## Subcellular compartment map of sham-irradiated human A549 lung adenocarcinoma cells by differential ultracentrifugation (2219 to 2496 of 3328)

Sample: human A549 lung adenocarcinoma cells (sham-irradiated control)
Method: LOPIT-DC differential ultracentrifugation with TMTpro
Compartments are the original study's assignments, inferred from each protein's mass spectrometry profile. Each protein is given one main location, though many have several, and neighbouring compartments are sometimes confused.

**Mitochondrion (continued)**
Large ribosomal subunit protein uL15m (MRPL15) [Q9P015]; Large ribosomal subunit protein uL16m (MRPL16) [Q9NX20]; Large ribosomal subunit protein bL17m (MRPL17) [Q9NRX2]; Large ribosomal subunit protein uL18m (MRPL18) [Q9H0U6]; Large ribosomal subunit protein bL19m (MRPL19) [P49406]; Large ribosomal subunit protein uL2m (MRPL2) [Q5T653]; Large ribosomal subunit protein bL20m (MRPL20) [Q9BYC9]; Large ribosomal subunit protein bL21m (MRPL21) [Q7Z2W9]; Large ribosomal subunit protein uL22m (MRPL22) [Q9NWU5]; Large ribosomal subunit protein uL23m (MRPL23) [Q16540]; Large ribosomal subunit protein uL24m (MRPL24) [Q96A35]; Large ribosomal subunit protein bL27m (MRPL27) [Q9P0M9]; Large ribosomal subunit protein bL28m (MRPL28) [Q13084]; Large ribosomal subunit protein uL3m (MRPL3) [P09001].
Large ribosomal subunit protein uL30m (MRPL30) [Q8TCC3]; Large ribosomal subunit protein bL32m (MRPL32) [Q9BYC8]; Large ribosomal subunit protein bL33m (MRPL33) [O75394]; Large ribosomal subunit protein bL34m (MRPL34) [Q9BQ48]; Large ribosomal subunit protein bL35m (MRPL35) [Q9NZE8]; Large ribosomal subunit protein mL37 (MRPL37) [Q9BZE1]; Large ribosomal subunit protein mL38 (MRPL38) [Q96DV4]; Large ribosomal subunit protein mL39 (MRPL39) [Q9NYK5]; Large ribosomal subunit protein uL4m (MRPL4) [Q9BYD3]; Large ribosomal subunit protein mL40 (MRPL40) [Q9NQ50]; Large ribosomal subunit protein mL41 (MRPL41) [Q8IXM3]; Large ribosomal subunit protein mL43 (MRPL43) [Q8N983]; Large ribosomal subunit protein mL44 (MRPL44) [Q9H9J2]; Large ribosomal subunit protein mL45 (MRPL45) [Q9BRJ2].
Large ribosomal subunit protein mL46 (MRPL46) [Q9H2W6]; Large ribosomal subunit protein uL29m (MRPL47) [Q9HD33]; Large ribosomal subunit protein mL48 (MRPL48) [Q96GC5]; Large ribosomal subunit protein mL49 (MRPL49) [Q13405]; Large ribosomal subunit protein mL50 (MRPL50) [Q8N5N7]; Large ribosomal subunit protein mL53 (MRPL53) [Q96EL3]; Large ribosomal subunit protein mL54 (MRPL54) [Q6P161]; Large ribosomal subunit protein mL55 (MRPL55) [Q7Z7F7]; Large ribosomal subunit protein mL63 (MRPL57) [Q9BQC6]; Large ribosomal subunit protein mL62 (MRPL58) [Q14197]; Large ribosomal subunit protein bL9m (MRPL9) [Q9BYD2]; Small ribosomal subunit protein uS10m (MRPS10) [P82664]; Small ribosomal subunit protein uS11m (MRPS11) [P82912]; Small ribosomal subunit protein uS12m (MRPS12) [O15235].
Small ribosomal subunit protein uS14m (MRPS14) [O60783]; Small ribosomal subunit protein uS15m (MRPS15) [P82914]; Small ribosomal subunit protein bS16m (MRPS16) [Q9Y3D3]; Small ribosomal subunit protein uS17m (MRPS17) [Q9Y2R5]; Large ribosomal subunit protein mL66 (MRPS18A) [Q9NVS2]; Small ribosomal subunit protein mS40 (MRPS18B) [Q9Y676]; Small ribosomal subunit protein bS18m (MRPS18C) [Q9Y3D5]; Small ribosomal subunit protein uS2m (MRPS2) [Q9Y399]; Small ribosomal subunit protein bS21m (MRPS21) [P82921]; Small ribosomal subunit protein mS22 (MRPS22) [P82650]; Small ribosomal subunit protein mS23 (MRPS23) [Q9Y3D9]; Small ribosomal subunit protein uS3m (MRPS24) [Q96EL2]; Small ribosomal subunit protein mS25 (MRPS25) [P82663]; Small ribosomal subunit protein mS26 (MRPS26) [Q9BYN8].
Small ribosomal subunit protein mS27 (MRPS27) [Q92552]; Small ribosomal subunit protein bS1m (MRPS28) [Q9Y2Q9]; Large ribosomal subunit protein mL65 (MRPS30) [Q9NP92]; Small ribosomal subunit protein mS31 (MRPS31) [Q92665]; Small ribosomal subunit protein mS34 (MRPS34) [P82930]; Small ribosomal subunit protein mS35 (MRPS35) [P82673]; Small ribosomal subunit protein uS5m (MRPS5) [P82675]; Small ribosomal subunit protein bS6m (MRPS6) [P82932]; Small ribosomal subunit protein uS7m (MRPS7) [Q9Y2R9]; Small ribosomal subunit protein uS9m (MRPS9) [P82933]; Ribosome-recycling factor, mitochondrial (MRRF) [Q96E11]; Methionine-R-sulfoxide reductase B2, mitochondrial (MSRB2) [Q9Y3D2]; Cytochrome c oxidase subunit 2 (MT-CO2) [P00403]; Cytochrome b (MT-CYB) [P00156].
NADH-ubiquinone oxidoreductase chain 1 (MT-ND1) [P03886]; NADH-ubiquinone oxidoreductase chain 5 (MT-ND5) [P03915]; Mitochondrial amidoxime reducing component 2 (MTARC2) [Q969Z3]; Mitochondrial carrier homolog 1 (MTCH1) [Q9NZJ7]; Mitochondrial carrier homolog 2 (MTCH2) [Q9Y6C9]; Transcription termination factor 3, mitochondrial (MTERF3) [Q96E29]; Transcription termination factor 4, mitochondrial (MTERF4) [Q7Z6M4]; Methionyl-tRNA formyltransferase, mitochondrial (MTFMT) [Q96DP5]; Mitochondrial fission regulator 1 (MTFR1) [Q15390]; Mitochondrial fission regulator 1-like (MTFR1L) [Q9H019]; Monofunctional C1-tetrahydrofolate synthase, mitochondrial (MTHFD1L) [Q6UB35]; Bifunctional methylenetetrahydrofolate dehydrogenase/cyclohydrolase, mitochondrial (MTHFD2) [P13995]; Translation initiation factor IF-2, mitochondrial (MTIF2) [P46199]; Poly(A) RNA polymerase, mitochondrial (MTPAP) [Q9NVV4].
Metaxin-1 (MTX1) [Q13505]; Metaxin-2 (MTX2) [O75431]; Metaxin-3 (MTX3) [Q5HYI7]; Mucin-19 (MUC19) [Q7Z5P9]: UniProt's location: secreted; Unconventional myosin-XIX (MYO19) [Q96H55]; NAD kinase 2, mitochondrial (NADK2) [Q4G0N4]; Asparaginyl-tRNA synthetase (NARS2) [Q96I59]; NADH dehydrogenase [ubiquinone] 1 alpha subcomplex subunit 10, mitochondrial (NDUFA10) [O95299]; NADH dehydrogenase [ubiquinone] 1 alpha subcomplex subunit 11 (NDUFA11) [Q86Y39]; NADH dehydrogenase [ubiquinone] 1 alpha subcomplex subunit 12 (NDUFA12) [Q9UI09]; NADH dehydrogenase [ubiquinone] 1 alpha subcomplex subunit 13 (NDUFA13) [Q9P0J0]; NADH dehydrogenase [ubiquinone] 1 alpha subcomplex subunit 2 (NDUFA2) [O43678]; NADH dehydrogenase [ubiquinone] 1 alpha subcomplex subunit 3 (NDUFA3) [O95167]; Cytochrome c oxidase subunit NDUFA4 (NDUFA4) [O00483].
NADH dehydrogenase [ubiquinone] 1 alpha subcomplex subunit 5 (NDUFA5) [Q16718]; NADH dehydrogenase [ubiquinone] 1 alpha subcomplex subunit 6 (NDUFA6) [P56556]; NADH dehydrogenase [ubiquinone] 1 alpha subcomplex subunit 7 (NDUFA7) [O95182]; NADH dehydrogenase [ubiquinone] 1 alpha subcomplex subunit 8 (NDUFA8) [P51970]; NADH dehydrogenase [ubiquinone] 1 alpha subcomplex subunit 9, mitochondrial (NDUFA9) [Q16795]; Acyl carrier protein, mitochondrial (NDUFAB1) [O14561]; NADH dehydrogenase [ubiquinone] 1 alpha subcomplex assembly factor 2 (NDUFAF2) [Q8N183]; NADH dehydrogenase [ubiquinone] 1 alpha subcomplex assembly factor 3 (NDUFAF3) [Q9BU61]; NADH dehydrogenase [ubiquinone] 1 alpha subcomplex assembly factor 4 (NDUFAF4) [Q9P032]; Arginine-hydroxylase NDUFAF5, mitochondrial (NDUFAF5) [Q5TEU4]; Protein arginine methyltransferase NDUFAF7, mitochondrial (NDUFAF7) [Q7L592]; NADH dehydrogenase [ubiquinone] 1 beta subcomplex subunit 1 (NDUFB1) [O75438]; NADH dehydrogenase [ubiquinone] 1 beta subcomplex subunit 10 (NDUFB10) [O96000]; NADH dehydrogenase [ubiquinone] 1 beta subcomplex subunit 11, mitochondrial (NDUFB11) [Q9NX14].
NADH dehydrogenase [ubiquinone] 1 beta subcomplex subunit 3 (NDUFB3) [O43676]; NADH dehydrogenase [ubiquinone] 1 beta subcomplex subunit 4 (NDUFB4) [O95168]; NADH dehydrogenase [ubiquinone] 1 beta subcomplex subunit 5, mitochondrial (NDUFB5) [O43674]; NADH dehydrogenase [ubiquinone] 1 beta subcomplex subunit 6 (NDUFB6) [O95139]; NADH dehydrogenase [ubiquinone] 1 beta subcomplex subunit 7 (NDUFB7) [P17568]; NADH dehydrogenase [ubiquinone] 1 beta subcomplex subunit 8, mitochondrial (NDUFB8) [O95169]; NADH dehydrogenase [ubiquinone] 1 beta subcomplex subunit 9 (NDUFB9) [Q9Y6M9]; NADH dehydrogenase [ubiquinone] 1 subunit C2 (NDUFC2) [O95298]; NADH-ubiquinone oxidoreductase 75 kDa subunit, mitochondrial (NDUFS1) [P28331]; NADH dehydrogenase [ubiquinone] iron-sulfur protein 2, mitochondrial (NDUFS2) [O75306]; NADH dehydrogenase [ubiquinone] iron-sulfur protein 3, mitochondrial (NDUFS3) [O75489]; NADH dehydrogenase [ubiquinone] iron-sulfur protein 4, mitochondrial (NDUFS4) [O43181]; NADH dehydrogenase [ubiquinone] iron-sulfur protein 5 (NDUFS5) [O43920]; NADH dehydrogenase [ubiquinone] iron-sulfur protein 6, mitochondrial (NDUFS6) [O75380].
NADH dehydrogenase [ubiquinone] iron-sulfur protein 7, mitochondrial (NDUFS7) [O75251]; NADH dehydrogenase [ubiquinone] iron-sulfur protein 8, mitochondrial (NDUFS8) [O00217]; NADH dehydrogenase [ubiquinone] flavoprotein 1, mitochondrial (NDUFV1) [P49821]; NADH dehydrogenase [ubiquinone] flavoprotein 2, mitochondrial (NDUFV2) [P19404]; NADH dehydrogenase [ubiquinone] flavoprotein 3, mitochondrial (NDUFV3) [P56181]; Nexilin (NEXN) [Q0ZGT2]: UniProt's location: cytoplasm and cytoskeleton; Cysteine desulfurase (NFS1) [Q9Y697]; NFU1 iron-sulfur cluster scaffold homolog, mitochondrial (NFU1) [Q9UMS0]; Neugrin (NGRN) [Q9NPE2]; Protein NipSnap homolog 1 (NIPSNAP1) [Q9BPW8]; Protein NipSnap homolog 2 (NIPSNAP2) [O75323]; Protein NipSnap homolog 3A (NIPSNAP3A) [Q9UFN0]: UniProt's location: cytoplasm and cytosol; Neurolysin, mitochondrial (NLN) [Q9BYT8]; Nucleoside diphosphate kinase, mitochondrial (NME4) [O00746].
NAD(P) transhydrogenase, mitochondrial (NNT) [Q13423]; Nitric oxide-associated protein 1 (NOA1) [Q8NC60]; 5-cytosine rRNA methyltransferase NSUN4 (NSUN4) [Q96CB9]; 5'-nucleotidase domain-containing protein 3 (NT5DC3) [Q86UY8]; Iron-sulfur cluster transfer protein NUBPL (NUBPL) [Q8TB37]; Acyl-coenzyme A diphosphatase NUDT19 (NUDT19) [A8MXV4]: UniProt's location: peroxisome; Mitochondrial coenzyme A diphosphatase NUDT8 (NUDT8) [Q8WV74]; Ornithine aminotransferase, mitochondrial (OAT) [P04181]; OCIA domain-containing protein 1 (OCIAD1) [Q9NX40]: UniProt's location: endosome; OCIA domain-containing protein 2 (OCIAD2) [Q56VL3]; 2-oxoglutarate dehydrogenase complex component E1 (OGDH) [Q02218]; Dynamin-like GTPase OPA1, mitochondrial (OPA1) [O60313]; Optic atrophy 3 protein (OPA3) [Q9H6K4]; tRNA N6-adenosine threonylcarbamoyltransferase, mitochondrial (OSGEPL1) [Q9H4B0].
Mitochondrial inner membrane protein OXA1L (OXA1L) [Q15070]; Succinyl-CoA:3-ketoacid coenzyme A transferase 1, mitochondrial (OXCT1) [P55809]; Oxidoreductase NAD-binding domain-containing protein 1 (OXNAD1) [Q96HP4]; 3-oxoacyl-[acyl-carrier-protein] synthase, mitochondrial (OXSM) [Q9NWU1]; PALM2-AKAP2 fusion protein (PALM2AKAP2) [Q9Y2D5]: UniProt's location: apical cell membrane; Mitochondrial import inner membrane translocase subunit TIM16 (PAM16) [Q9Y3D7]; Presenilin-associated rhomboid-like protein, mitochondrial (PARL) [Q9H300]; Pyruvate carboxylase, mitochondrial (PC) [P11498]; Propionyl-CoA carboxylase alpha chain, mitochondrial (PCCA) [P05165]; Propionyl-CoA carboxylase beta chain, mitochondrial (PCCB) [P05166]; Phosphoenolpyruvate carboxykinase [GTP], mitochondrial (PCK2) [Q16822]; Peptide deformylase, mitochondrial (PDF) [Q9HBH1]; Pyruvate dehydrogenase E1 component subunit alpha, somatic form, mitochondrial (PDHA1) [P08559]; Pyruvate dehydrogenase E1 component subunit beta, mitochondrial (PDHB) [P11177].
Pyruvate dehydrogenase protein X component, mitochondrial (PDHX) [O00330]; Pyruvate dehydrogenase phosphatase regulatory subunit, mitochondrial (PDPR) [Q8NCN5]; Serine/threonine-protein phosphatase PGAM5, mitochondrial (PGAM5) [Q96HS1]; Prohibitin 1 (PHB1) [P35232]; Prohibitin-2 (PHB2) [Q99623]; Presequence protease, mitochondrial (PITRM1) [Q5JRX3]; Plasminogen receptor (KT) (PLGRKT) [Q9HBL7]: UniProt's location: cell membrane; Mitochondrial-processing peptidase subunit alpha (PMPCA) [Q10713]; Mitochondrial-processing peptidase subunit beta (PMPCB) [O75439]; Patatin-like phospholipase domain-containing protein 4 (PNPLA4) [P41247]; Polyribonucleotide nucleotidyltransferase 1, mitochondrial (PNPT1) [Q8TCS8]; Polymerase delta-interacting protein 2 (POLDIP2) [Q9Y2S7]; DNA polymerase subunit gamma-2 (POLG2) [Q9UHN1]; DNA-directed RNA polymerase, mitochondrial (POLRMT) [O00411].
Inorganic pyrophosphatase 2, mitochondrial (PPA2) [Q9H2U2]; Peptidyl-prolyl cis-trans isomerase F, mitochondrial (PPIF) [P30405]; Protoporphyrinogen oxidase (PPOX) [P50336]; Neurabin-1 (PPP1R9A) [Q9ULJ8]: UniProt's location: cytoplasm and cytoskeleton; Protein phosphatase PTC7 homolog (PPTC7) [Q8NI37]; Thioredoxin-dependent peroxide reductase, mitochondrial (PRDX3) [P30048]; Peroxiredoxin-5, mitochondrial (PRDX5) [P30044]; Mitochondrial ribonuclease P catalytic subunit (PRORP) [O15091]; Pentatricopeptide repeat-containing protein 1, mitochondrial (PTCD1) [O75127]; Pentatricopeptide repeat-containing protein 2, mitochondrial (PTCD2) [Q8WV60]; Small ribosomal subunit protein mS39 (PTCD3) [Q96EY7]; Prostaglandin E synthase 2 (PTGES2) [Q9H7Z7]: UniProt's location: Golgi and cytoplasm; Phosphatidylglycerophosphatase and protein-tyrosine phosphatase 1 (PTPMT1) [Q8WUK0]; Peptidyl-tRNA hydrolase (PTRH1) [Q86Y79].
Pyrroline-5-carboxylate reductase 1, mitochondrial (PYCR1) [P32322]; Pyrroline-5-carboxylate reductase 2 (PYCR2) [Q96C36]; Glutamyl-tRNA(Gln) amidotransferase subunit A, mitochondrial (QRSL1) [Q9H0R6]; Probable arginine--tRNA ligase, mitochondrial (RARS2) [Q5T160]; Putative ribosome-binding factor A, mitochondrial (RBFA) [Q8N0V3]; RCC1-like G exchanging factor-like protein (RCC1L) [Q96I51]; Retinol dehydrogenase 13 (RDH13) [Q8NBN7]; Mitochondrial Rho GTPase 1 (RHOT1) [Q8IXI2]; Mitochondrial Rho GTPase 2 (RHOT2) [Q8IXI1]; 2-iminobutanoate/2-iminopropanoate deaminase (RIDA) [P52758]; Regulator of microtubule dynamics protein 1 (RMDN1) [Q96DB5]: UniProt's location: cytoplasm and cytoskeleton; Regulator of microtubule dynamics protein 3 (RMDN3) [Q96TC7]; Required for meiotic nuclear division protein 1 homolog (RMND1) [Q9NWS8]; Mitochondrial mRNA pseudouridine synthase RPUSD3 (RPUSD3) [Q6P087].
Radical S-adenosyl methionine domain-containing protein 1, mitochondrial (RSAD1) [Q9HA92]; NAD(P)H oxidoreductase RTN4IP1, mitochondrial (RTN4IP1) [Q8WWV3]; Sorting and assembly machinery component 50 homolog (SAMM50) [Q9Y512]; Serine--tRNA ligase, mitochondrial (SARS2) [Q9NP81]; Protein SCO1 homolog, mitochondrial (SCO1) [O75880]; Protein SCO2 homolog, mitochondrial (SCO2) [O43819]; Succinate dehydrogenase [ubiquinone] flavoprotein subunit, mitochondrial (SDHA) [P31040]; Succinate dehydrogenase [ubiquinone] iron-sulfur subunit, mitochondrial (SDHB) [P21912]; Succinate dehydrogenase cytochrome b560 subunit, mitochondrial (SDHC) [Q99643]; Epimerase family protein SDR39U1 (SDR39U1) [Q9NRG7]; Sideroflexin-1 (SFXN1) [Q9H9B4]; Sideroflexin-3 (SFXN3) [Q9BWM7]; Sideroflexin-4 (SFXN4) [Q6P4A7]; Sideroflexin-5 (SFXN5) [Q8TD22].
Serine hydroxymethyltransferase, mitochondrial (SHMT2) [P34897]; NAD-dependent protein deacetylase sirtuin-3, mitochondrial (SIRT3) [Q9NTG7]; Tricarboxylate transport protein, mitochondrial (SLC25A1) [P53007]; Mitochondrial dicarboxylate carrier (SLC25A10) [Q9UBX3]; Mitochondrial 2-oxoglutarate/malate carrier protein (SLC25A11) [Q02978]; Electrogenic aspartate/glutamate antiporter SLC25A12, mitochondrial (SLC25A12) [O75746]; Electrogenic aspartate/glutamate antiporter SLC25A13, mitochondrial (SLC25A13) [Q9UJS0]; Mitochondrial ornithine transporter 1 (SLC25A15) [Q9Y619]; Mitochondrial thiamine pyrophosphate carrier (SLC25A19) [Q9HC21]; Mitochondrial carnitine/acylcarnitine carrier protein (SLC25A20) [O43772]; Mitochondrial glutamate carrier 1 (SLC25A22) [Q9H936]; Mitochondrial adenyl nucleotide antiporter SLC25A24 (SLC25A24) [Q6NUK1]; Solute carrier family 25 member 3 (SLC25A3) [Q00325]; ADP/ATP translocase 1 (SLC25A4) [P12235].
ADP/ATP translocase 2 (SLC25A5) [P05141]; ADP/ATP translocase 3 (SLC25A6) [P12236]; Solute carrier family 26 member 6 (SLC26A6) [Q9BXS9]: UniProt's location: cell membrane and apical cell membrane; SLC35A4 upstream open reading frame protein (SLC35A4) [L0R6Q1]; Sodium bicarbonate cotransporter 3 (SLC4A7) [Q9Y6M7]: UniProt's location: basolateral cell membrane and apical cell membrane; SRA stem-loop-interacting RNA-binding protein, mitochondrial (SLIRP) [Q9GZT3]; Superoxide dismutase [Mn], mitochondrial (SOD2) [P04179]; Mitochondrial inner membrane m-AAA protease component paraplegin (SPG7) [Q9UQ90]; SPRY domain-containing protein 4 (SPRYD4) [Q8WW59]; Spectrin alpha chain, non-erythrocytic 1 (SPTAN1) [Q13813]: UniProt's location: cytoplasm and cytoskeleton; Spectrin beta chain, non-erythrocytic 1 (SPTBN1) [Q01082]: UniProt's location: cytoplasm and cytoskeleton; Sulfide:quinone oxidoreductase, mitochondrial (SQOR) [Q9Y6N5]; Single-stranded DNA-binding protein, mitochondrial (SSBP1) [Q04837]; StAR-related lipid transfer protein 7, mitochondrial (STARD7) [Q9NQZ5].
Stomatin-like protein 2, mitochondrial (STOML2) [Q9UJZ1]; Succinate--CoA ligase [ADP-forming] subunit beta, mitochondrial (SUCLA2) [Q9P2R7]; Succinate--CoA ligase [ADP/GDP-forming] subunit alpha, mitochondrial (SUCLG1) [P53597]; Succinate--CoA ligase [GDP-forming] subunit beta, mitochondrial (SUCLG2) [Q96I99]; ATP-dependent RNA helicase SUPV3L1, mitochondrial (SUPV3L1) [Q8IYB8]; Surfeit locus protein 1 (SURF1) [Q15526]; Synaptojanin-2-binding protein (SYNJ2BP) [P57105]; Translational activator of cytochrome c oxidase 1 (TACO1) [Q9BSH4]; Phosphatidate cytidylyltransferase, mitochondrial (TAMM41) [Q96BW9]; Threonine--tRNA ligase, mitochondrial (TARS2) [Q9BW92]; FAST kinase domain-containing protein 4 (TBRG4) [Q969Z0]; Tudor and KH domain-containing protein (TDRKH) [Q9Y2W6]; Transcription elongation factor, mitochondrial (TEFM) [Q96QE5]; Transcription factor A, mitochondrial (TFAM) [Q00059].
Dimethyladenosine transferase 1, mitochondrial (TFB1M) [Q8WVM0]; Dimethyladenosine transferase 2, mitochondrial (TFB2M) [Q9H5Q4]; Acyl-coenzyme A thioesterase THEM4 (THEM4) [Q5T1C6]; Threonine synthase-like 1 (THNSL1) [Q8IYQ7]; Mitochondrial import inner membrane translocase subunit Tim10 (TIMM10) [P62072]; Mitochondrial import inner membrane translocase subunit Tim10 B (TIMM10B) [Q9Y5J6]; Mitochondrial import inner membrane translocase subunit Tim13 (TIMM13) [Q9Y5L4]; Mitochondrial import inner membrane translocase subunit Tim17-A (TIMM17A) [Q99595]; Mitochondrial import inner membrane translocase subunit Tim17-B (TIMM17B) [O60830]; Mitochondrial import inner membrane translocase subunit Tim21 (TIMM21) [Q9BVV7]; Mitochondrial import inner membrane translocase subunit Tim22 (TIMM22) [Q9Y584]; Mitochondrial import inner membrane translocase subunit Tim23 (TIMM23) [O14925].